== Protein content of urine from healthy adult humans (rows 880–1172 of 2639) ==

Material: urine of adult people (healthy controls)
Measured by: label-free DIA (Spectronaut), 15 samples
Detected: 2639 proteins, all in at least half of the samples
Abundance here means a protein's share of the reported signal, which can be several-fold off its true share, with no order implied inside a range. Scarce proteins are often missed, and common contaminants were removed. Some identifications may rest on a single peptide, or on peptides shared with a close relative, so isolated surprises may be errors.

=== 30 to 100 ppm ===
gene or accession	accession	protein
A0A193CHR3	A0A193CHR3	10E8 heavy chain variable region
A0A4V1EJ15	A0A4V1EJ15	IgL_IGLV1-44
A0A5C2FTG3	A0A5C2FTG3	IGL c248_light_IGKV1D-33_IGKJ3
A0A5C2FTS0	A0A5C2FTS0	IGL c381_light_IGLV2-8_IGLJ2
A0A5C2FUA0	A0A5C2FUA0	IGL c568_light_IGKV3-20_IGKJ4
A0A5C2FUD7	A0A5C2FUD7	IGL c469_light_IGKV1-12_IGKJ4
A0A5C2FUK0	A0A5C2FUK0	IGL c264_light_IGKV1-5_IGKJ3
A0A5C2FV83	A0A5C2FV83	IGL c931_light_IGLV3-19_IGLJ2
A0A5C2FVN6	A0A5C2FVN6	IGL c140_light_IGKV3-15_IGKJ5
A0A5C2FW21	A0A5C2FW21	IGL c1221_light_IGKV3-15_IGKJ5
A0A5C2FW22	A0A5C2FW22	IGL c1129_light_IGKV3-20_IGKJ1
A0A5C2FW89	A0A5C2FW89	IGL c1082_light_IGKV3-20_IGKJ3
A0A5C2FX73	A0A5C2FX73	IGL c195_light_IGLV1-40_IGLJ2
A0A5C2FXD4	A0A5C2FXD4	IGL c1641_light_IGLV3-25_IGLJ2
A0A5C2FXM3	A0A5C2FXM3	IGL c1669_light_IGKV3-20_IGKJ1
A0A5C2FXR4	A0A5C2FXR4	IGL c1729_light_IGKV1D-39_IGKJ1
A0A5C2FXS1	A0A5C2FXS1	IGL c1434_light_IGKV1-12_IGKJ1
A0A5C2FYG2	A0A5C2FYG2	IGL c1959_light_IGKV4-1_IGKJ1
A0A5C2FYQ7	A0A5C2FYQ7	IGL c2019_light_IGKV3-20_IGKJ4
A0A5C2FZN7	A0A5C2FZN7	IGL c2406_light_IGKV1D-39_IGKJ1
A0A5C2FZS2	A0A5C2FZS2	IGL c1626_light_IGLV1-40_IGLJ3
A0A5C2FZZ9	A0A5C2FZZ9	IGL c2578_light_IGKV4-1_IGKJ1
A0A5C2G006	A0A5C2G006	IGL c2512_light_IGKV2D-29_IGKJ2
A0A5C2G047	A0A5C2G047	IGL c1920_light_IGKV3-11_IGKJ4
A0A5C2G048	A0A5C2G048	IGL c2591_light_IGKV3-15_IGKJ1
A0A5C2G0F5	A0A5C2G0F5	IGL c2030_light_IGKV1-39_IGKJ1
A0A5C2G134	A0A5C2G134	IGL c2842_light_IGKV1D-13_IGKJ4
A0A5C2G1A4	A0A5C2G1A4	IGL c113_light_IGKV3-15_IGKJ1
A0A5C2G1A6	A0A5C2G1A6	IGL c1715_light_IGKV1-27_IGKJ1
A0A5C2G1B8	A0A5C2G1B8	IGL c1267_light_IGKV4-1_IGKJ4
A0A5C2G1N1	A0A5C2G1N1	IGL c2366_light_IGKV3-20_IGKJ1
A0A5C2G1R6	A0A5C2G1R6	IGL c2854_light_IGLV1-40_IGLJ2
A0A5C2G1X9	A0A5C2G1X9	IGL c343_light_IGKV3-20_IGKJ1
A0A5C2G1Y8	A0A5C2G1Y8	IGL c1487_light_IGKV1D-39_IGKJ1
A0A5C2G219	A0A5C2G219	IGL c1862_light_IGKV1-5_IGKJ2
A0A5C2G252	A0A5C2G252	IGL c2526_light_IGKV1-17_IGKJ1
A0A5C2G278	A0A5C2G278	IGL c3269_light_IGLV7-46_IGLJ2
A0A5C2G2I8	A0A5C2G2I8	IGL c2666_light_IGKV3-15_IGKJ2
A0A5C2G2P9	A0A5C2G2P9	IGL c2225_light_IGLV1-47_IGLJ2
A0A5C2G2S0	A0A5C2G2S0	IGL c2890_light_IGLV1-44_IGLJ2
A0A5C2G396	A0A5C2G396	IGL c3080_light_IGKV1D-39_IGKJ3
A0A5C2G3U7	A0A5C2G3U7	IGL c973_light_IGKV3-20_IGKJ1
A0A5C2G3Z0	A0A5C2G3Z0	IGL c4011_light_IGKV1D-13_IGKJ3
A0A5C2G435	A0A5C2G435	IGL c1063_light_IGKV3-20_IGKJ4
A0A5C2G496	A0A5C2G496	IGL c4002_light_IGKV1-5_IGKJ4
A0A5C2G4D1	A0A5C2G4D1	IGL c3420_light_IGLV3-1_IGLJ2
A0A5C2G4U3	A0A5C2G4U3	IGL c3456_light_IGKV4-1_IGKJ1
A0A5C2G5M5	A0A5C2G5M5	IGL c3155_light_IGKV1-33_IGKJ4
A0A5C2G5P4	A0A5C2G5P4	IGL c3756_light_IGKV1-12_IGKJ4
A0A5C2G5Q9	A0A5C2G5Q9	IGL c3920_light_IGLV3-21_IGLJ3
A0A5C2G6T3	A0A5C2G6T3	IGL c2143_light_IGLV2-14_IGLJ1
A0A5C2G7K8	A0A5C2G7K8	IGL c474_light_IGKV3-11_IGKJ5
A0A5C2G7U8	A0A5C2G7U8	IGL c548_light_IGKV4-1_IGKJ4
A0A5C2G7X4	A0A5C2G7X4	IGL c3837_light_IGKV3-20_IGKJ1
A0A5C2G8M2	A0A5C2G8M2	IGL c4057_light_IGKV2D-28_IGKJ4
A0A5C2G8R9	A0A5C2G8R9	IGL c205_light_IGKV4-1_IGKJ1
A0A5C2G8S9	A0A5C2G8S9	IGH + IGL c230_heavy_IGHV3-33_IGHD3-10_IGHJ1
A0A5C2G9I2	A0A5C2G9I2	IGL c12_light_IGKV3-11_IGKJ2
A0A5C2GA91	A0A5C2GA91	IGL c3373_light_IGKV4-1_IGKJ1
A0A5C2GAF0	A0A5C2GAF0	IGH + IGL c182_light_IGKV3-11_IGKJ5
A0A5C2GAH2	A0A5C2GAH2	IGL c3403_light_IGKV2D-29_IGKJ3
A0A5C2GBS4	A0A5C2GBS4	IGH + IGL c88_light_IGKV3-20_IGKJ4
A0A5C2GC03	A0A5C2GC03	IGL c221_light_IGLV3-19_IGLJ3
A0A5C2GC36	A0A5C2GC36	IGL c261_light_IGKV1-5_IGKJ2
A0A5C2GCJ9	A0A5C2GCJ9	IGL c313_light_IGKV1D-17_IGKJ3
A0A5C2GD17	A0A5C2GD17	IGL c483_light_IGKV3D-20_IGKJ1
A0A5C2GDK6	A0A5C2GDK6	IGH + IGL c45_light_IGLV1-44_IGLJ2
A0A5C2GDQ1	A0A5C2GDQ1	IGH + IGL c614_light_IGKV1-5_IGKJ1
A0A5C2GDX1	A0A5C2GDX1	IGH + IGL c119_heavy_IGHV3-30_IGHD4-17_IGHJ4
A0A5C2GF13	A0A5C2GF13	IG c531_heavy_IGHV3-7_IGHD4-23_IGHJ4
A0A5C2GGH2	A0A5C2GGH2	IGL c519_light_IGKV1D-39_IGKJ4
A0A5C2GHQ0	A0A5C2GHQ0	IG c366_light_IGLV1-44_IGLJ2
A0A5C2GJ35	A0A5C2GJ35	IG c883_light_IGKV1-16_IGKJ4
A0A5C2GJ84	A0A5C2GJ84	IGH + IGL c67_light_IGKV3-20_IGKJ1
A0A5C2GJM6	A0A5C2GJM6	IG c650_light_IGKV4-1_IGKJ1
A0A5C2GJP2	A0A5C2GJP2	IG c553_heavy_IGHV3-23_IGHD6-19_IGHJ4
A0A5C2GJS3	A0A5C2GJS3	IG c1127_light_IGKV1-12_IGKJ4
A0A5C2GJY0	A0A5C2GJY0	IG c758_light_IGKV3-20_IGKJ3
A0A5C2GK31	A0A5C2GK31	IG c519_light_IGKV3-15_IGKJ4
A0A5C2GKL3	A0A5C2GKL3	IG c1151_light_IGKV3-20_IGKJ2
A0A5C2GKT3	A0A5C2GKT3	IG c912_light_IGKV4-1_IGKJ5
A0A5C2GLG6	A0A5C2GLG6	IG c27_light_IGKV4-1_IGKJ1
A0A5C2GLJ1	A0A5C2GLJ1	IG c807_light_IGKV3-15_IGKJ4
A0A5C2GLU3	A0A5C2GLU3	IG c148_heavy_IGHV3-7_IGHD3-3_IGHJ6
A0A5C2GPK3	A0A5C2GPK3	IG c1040_light_IGKV1-6_IGKJ1
A0A5C2GQ55	A0A5C2GQ55	IG c1526_heavy_IGHV3-7_IGHD3-3_IGHJ4
A0A5C2GS22	A0A5C2GS22	IG c285_light_IGKV1-9_IGKJ1
A0A5C2GSJ1	A0A5C2GSJ1	IG c485_light_IGLV2-14_IGLJ2
A0A5C2GTR0	A0A5C2GTR0	IG c143_light_IGLV1-40_IGLJ3
A0A5C2GTX5	A0A5C2GTX5	IG c402_light_IGKV3-15_IGKJ1
A0A5C2GTX6	A0A5C2GTX6	IG c1329_heavy_IGHV3-21_IGHD7-27_IGHJ3
A0A5C2GU42	A0A5C2GU42	IG c1025_light_IGKV1-8_IGKJ2
A0A5C2GUR3	A0A5C2GUR3	IG c622_light_IGLV2-14_IGLJ1
A0A5C2GUT3	A0A5C2GUT3	IG c1295_light_IGKV1-9_IGKJ4
A0A5C2GV25	A0A5C2GV25	IG c633_light_IGKV4-1_IGKJ4
A0A5C2GVE0	A0A5C2GVE0	IG c1461_light_IGKV3-20_IGKJ5
A0A5C2GWJ3	A0A5C2GWJ3	IG c88_light_IGKV3-20_IGKJ5
A0A5C2GX34	A0A5C2GX34	IG c240_light_IGLV2-14_IGLJ2
A0A5C2GYJ3	A0A5C2GYJ3	IG c718_light_IGKV4-1_IGKJ3
A0A5C2GZB1	A0A5C2GZB1	IG c1008_light_IGKV2D-28_IGKJ5
A0A5C2H2W5	A0A5C2H2W5	IG c1326_light_IGKV1-5_IGKJ1
A0A5C2H3L0	A0A5C2H3L0	IG c1606_light_IGKV4-1_IGKJ2
A0A7S5C1C7	A0A7S5C1C7	IGH c1794_heavy_IGHV3-20_IGHD3-10_IGHJ6
A0A7S5C4Y7	A0A7S5C4Y7	IGH c3229_heavy_IGHV4-59B_IGHD3-16_IGHJ2
A0A7S5EXJ8	A0A7S5EXJ8	IGH c1758_heavy_IGHV3-33_IGHD3-16_IGHJ6
A0A7S5EYN1	A0A7S5EYN1	IGH c4184_heavy_IGHV5-51_IGHD6-19_IGHJ2
A2ML1	A8K2U0	Alpha-2-macroglobulin-like protein 1
A8K0D8	A8K0D8	cDNA FLJ75412, highly similar to Homo sapiens G protein-coupled receptor 116 (GPR116), mRNA
A8K2T6	A8K2T6	receptor protein-tyrosine kinase
ACE	P12821	Angiotensin-converting enzyme
ACTN1	P12814	Alpha-actinin-1
ADGRE5	P48960	Adhesion G protein-coupled receptor E5
ADGRG1	Q9Y653	Adhesion G-protein coupled receptor G1
AGA	P20933	N(4)-(beta-N-acetylglucosaminyl)-L-asparaginase
AKR1A1	P14550	Aldo-keto reductase family 1 member A1
ALDH1A1	P00352	Aldehyde dehydrogenase 1A1
ALDH2	P05091	Aldehyde dehydrogenase, mitochondrial
ALDH9A1	P49189	4-trimethylaminobutyraldehyde dehydrogenase
ANXA4	P09525	Annexin A4
APLP2	Q06481	Amyloid beta precursor like protein 2
APOM	O95445	Apolipoprotein M
ARHGDIA	P52565	Rho GDP-dissociation inhibitor 1
ARHGDIB	P52566	Rho GDP-dissociation inhibitor 2
ARMH4	Q86TY3	Armadillo-like helical domain-containing protein 4
ASGR2	P07307	Asialoglycoprotein receptor 2
ASS1	P00966	Argininosuccinate synthase
ATOX1	O00244	Copper transport protein ATOX1
ATP1B1	P05026	Sodium/potassium-transporting ATPase subunit beta-1
ATP5F1B	P06576	ATP synthase F(1) complex subunit beta, mitochondrial
ATP6AP2	O75787	Renin receptor
ATP6V1H	Q9UI12	V-type proton ATPase subunit H
B3KXM9	B3KXM9	cDNA FLJ45746 fis, clone KIDNE2018727, highly similar to Uromodulin
B4DE59	B4DE59	Junction plakoglobin
BID	P55957	BH3-interacting domain death agonist
BLVRB	P30043	Flavin reductase (NADPH)
BST1	A0A386NEX7	ADP-ribosyl cyclase/cyclic ADP-ribose hydrolase
C11orf54	Q9H0W9	Ester hydrolase C11orf54
C1QTNF4	Q9BXJ3	Complement C1q tumor necrosis factor-related protein 4
C4A	P0C0L4	Complement C4-A
C6orf120	Q7Z4R8	UPF0669 protein C6orf120
CADM3	Q8N126	Cell adhesion molecule 3
CAST	A0A6Q8PH20	Calpastatin
CD163	Q86VB7	Scavenger receptor cysteine-rich type 1 protein M130
CD300E	Q496F6	CMRF35-like molecule 2
CD320	Q9NPF0	CD320 antigen
CD33	P20138	Myeloid cell surface antigen CD33
CD63	P08962	CD63 antigen
CDH15	P55291	Cadherin-15
CDH16	O75309	Cadherin-16
CDH17	Q12864	Cadherin-17
CETP	P11597	Cholesteryl ester transfer protein
CGA	P01215	Glycoprotein hormones alpha chain
CILP	O75339	Cartilage intermediate layer protein 1
CLSTN1	O94985	Calsyntenin-1
CLSTN3	Q9BQT9	Calsyntenin-3
CNR1	P21554	Cannabinoid receptor 1
CNTN2	Q02246	Contactin-2
COX6B1	P14854	Cytochrome c oxidase subunit 6B1
CPNE3	O75131	Copine-3
CRYAB	P02511	Alpha-crystallin B chain
CX3CL1	P78423	Fractalkine
CXCL12	P48061	Stromal cell-derived factor 1
DCTN2	Q13561	Dynactin subunit 2
DDAH1	O94760	N(G),N(G)-dimethylarginine dimethylaminohydrolase 1
DEFA1/DEFA3	P59665	Neutrophil defensin 1
DNER	Q8NFT8	Delta and Notch-like epidermal growth factor-related receptor
EDNRB	P24530	Endothelin receptor type B
EFEMP2	O95967	EGF-containing fibulin-like extracellular matrix protein 2
EIF5A	P63241	Eukaryotic translation initiation factor 5A-1
EPGN	Q6UW88	Epigen
EPHA7	Q15375	Ephrin type-A receptor 7
EPHB6	O15197	Ephrin type-B receptor 6
EZR	P15311	Ezrin
FABP3	P05413	Fatty acid-binding protein, heart
FAM3B	P58499	Protein FAM3B
FBLN7	Q53RD9	Fibulin-7
FCGR3B	O75015	Low affinity immunoglobulin gamma Fc region receptor III-B
FREM2	Q5SZK8	FRAS1-related extracellular matrix protein 2
FTL	P02792	Ferritin light chain
FUCA2	Q9BTY2	Plasma alpha-L-fucosidase
GDF15	Q99988	Growth/differentiation factor 15
GFRA1	P56159	GDNF family receptor alpha-1
GGCT	O75223	Gamma-glutamylcyclotransferase
GGT6	Q6P531	Glutathione hydrolase 6
GNB2	P62879	Guanine nucleotide-binding protein G(I)/G(S)/G(T) subunit beta-2
GNG12	Q9UBI6	Guanine nucleotide-binding protein G(I)/G(S)/G(O) subunit gamma-12
GOT1	P17174	Aspartate aminotransferase, cytoplasmic
GPIHBP1	Q8IV16	Glycosylphosphatidylinositol-anchored high density lipoprotein-binding protein 1
GPR180	Q86V85	Integral membrane protein GPR180
GSTO1	P78417	Glutathione S-transferase omega-1
HACD1	B0YJ81	Very-long-chain (3R)-3-hydroxyacyl-CoA dehydratase 1
HEL-S-95n	V9HW89	Sorbitol dehydrogenase
HILPDA	Q9Y5L2	Hypoxia-inducible lipid droplet-associated protein
HMCN2	Q8NDA2	Hemicentin-2
HNRNPM	P52272	Heterogeneous nuclear ribonucleoprotein M
HSPA1A/HSPA1B	P0DMV8	Heat shock 70 kDa protein 1A
IDH1	O75874	Isocitrate dehydrogenase [NADP] cytoplasmic
IFI30	P13284	Gamma-interferon-inducible lysosomal thiol reductase
IGF2	P01344	Insulin-like growth factor 2
IGFBP2	P18065	Insulin-like growth factor-binding protein 2
IGFBP6	P24592	Insulin-like growth factor-binding protein 6
IGLC7	A0M8Q6	Immunoglobulin lambda constant 7
IGSF11	Q5DX21	Immunoglobulin superfamily member 11
IGSF21	Q96ID5	Immunoglobulin superfamily member 21
IL13RA1	P78552	Interleukin-13 receptor subunit alpha-1
IL15RA	A0A0A0MS77	Interleukin-15 receptor subunit alpha
IL1RAP	Q9NPH3	Interleukin-1 receptor accessory protein
IL6ST	P40189	Interleukin-6 receptor subunit beta
ITGB2	A0A494C0X7	Integrin beta
ITIH1	P19827	Inter-alpha-trypsin inhibitor heavy chain H1
IVL	P07476	Involucrin
KCNE3	Q9Y6H6	Potassium voltage-gated channel subfamily E member 3
KHK	P50053	Ketohexokinase
KIT	P10721	Mast/stem cell growth factor receptor Kit
LAIR2	Q6ISS4	Leukocyte-associated immunoglobulin-like receptor 2
LAMC1	P11047	Laminin subunit gamma-1
LAYN	E9PMI0	Layilin
LILRA5	A6NI73	Leukocyte immunoglobulin-like receptor subfamily A member 5
LINGO1	Q96FE5	Leucine-rich repeat and immunoglobulin-like domain-containing nogo receptor-interacting protein 1
LPL	P06858	Lipoprotein lipase
LTB4DH	A0A024R172	Prostaglandin reductase 1
LTBP2	Q14767	Latent-transforming growth factor beta-binding protein 2
LTF	P02788	Lactotransferrin
LY6H	O94772	Lymphocyte antigen 6H
LYPD2	Q6UXB3	Ly6/PLAUR domain-containing protein 2
LYPD3	O95274	Ly6/PLAUR domain-containing protein 3
MAL2	Q969L2	Protein MAL2
MAPK14	Q16539	Mitogen-activated protein kinase 14
MARCKS	P29966	Myristoylated alanine-rich C-kinase substrate
MEGF8	Q7Z7M0	Multiple epidermal growth factor-like domains protein 8
MGP	P08493	Matrix Gla protein
MIA3	Q5JRA6	Transport and Golgi organization protein 1 homolog
MIF	P14174	Macrophage migration inhibitory factor
MPST	P25325	3-mercaptopyruvate sulfurtransferase
MSLN	Q13421	Mesothelin
MZB1	Q8WU39	Marginal zone B- and B1-cell-specific protein
NECTIN3	Q9NQS3	Nectin-3
NHLRC3	Q5JS37	NHL repeat-containing protein 3
NPNT	Q6UXI9	Nephronectin
NPTXR	O95502	Neuronal pentraxin receptor
NUDT1	P36639	Oxidized purine nucleoside triphosphate hydrolase
PARK7	Q99497	Parkinson disease protein 7
PCDH12	Q9NPG4	Protocadherin-12
PDCD6	O75340	Programmed cell death protein 6
PDCD6IP	Q8WUM4	Programmed cell death 6-interacting protein
PGAM1	P18669	Phosphoglycerate mutase 1
PLOD1	Q02809	Procollagen-lysine,2-oxoglutarate 5-dioxygenase 1
PPT1	P50897	Palmitoyl-protein thioesterase 1
PRDX5	P30044	Peroxiredoxin-5, mitochondrial
PROM2	Q8N271	Prominin-2
PTPRZ1	P23471	Receptor-type tyrosine-protein phosphatase zeta
Q569I7	Q569I7	IgG L chain
Q8N863	Q8N863	cDNA FLJ39940 fis, clone SPLEN2022522
RAB1B	Q9H0U4	Ras-related protein Rab-1B
RAB5C	P51148	Ras-related protein Rab-5C
RAP1B	P61224	Ras-related protein Rap-1b
RELT	Q969Z4	Tumor necrosis factor receptor superfamily member 19L
RNF150	Q9ULK6	RING finger protein 150
ROR1	Q01973	Inactive tyrosine-protein kinase transmembrane receptor ROR1
RPL11	P62913	Large ribosomal subunit protein uL5
RPL12	P30050	Large ribosomal subunit protein uL11
RPS4X	P62701	Small ribosomal subunit protein eS4, X isoform
S100A10	P60903	Protein S100-A10
S6AWD6	S6AWD6	IgG L chain
S6C4Q9	S6C4Q9	IgG L chain
SCN3B	Q9NY72	Sodium channel regulatory subunit beta-3
SEMA6D	Q8NFY4	Semaphorin-6D
SHISA7	A6NL88	Protein shisa-7
SLC12A1	Q13621	Solute carrier family 12 member 1
SLC38A10	Q9HBR0	Solute carrier family 38 member 10
SLC44A2	Q8IWA5	Choline transporter-like protein 2
SLITRK1	Q96PX8	SLIT and NTRK-like protein 1
SORL1	Q92673	Sortilin-related receptor
SPINK5	Q9NQ38	Serine protease inhibitor Kazal-type 5
ST13	P50502	Hsc70-interacting protein
ST6GAL2	Q96JF0	Beta-galactoside alpha-2,6-sialyltransferase 2
STARD9	Q9P2P6	StAR-related lipid transfer protein 9
TALDO1	P37837	Transaldolase
TCN2	P20062	Transcobalamin-2
TFF3	Q07654	Trefoil factor 3
TGFBR3	Q03167	Transforming growth factor beta receptor type 3
THBD	P07204	Thrombomodulin
THSD4	Q6ZMP0	Thrombospondin type-1 domain-containing protein 4
TLK1	Q9UKI8	Serine/threonine-protein kinase tousled-like 1
TNFRSF1B	P20333	Tumor necrosis factor receptor superfamily member 1B
TPM3	A0A0S2Z4G4	Tropomyosin 3 isoform 1
TXNDC5	Q8NBS9	Thioredoxin domain-containing protein 5
VAT1	Q99536	Synaptic vesicle membrane protein VAT-1 homolog
VDAC1	P21796	Non-selective voltage-gated ion channel VDAC1
VK3	A2N2F4	VK3 protein
VTA1	Q9NP79	Vacuolar protein sorting-associated protein VTA1 homolog
VWA1	Q6PCB0	von Willebrand factor A domain-containing protein 1
YWHAZ	P63104	14-3-3 protein zeta/delta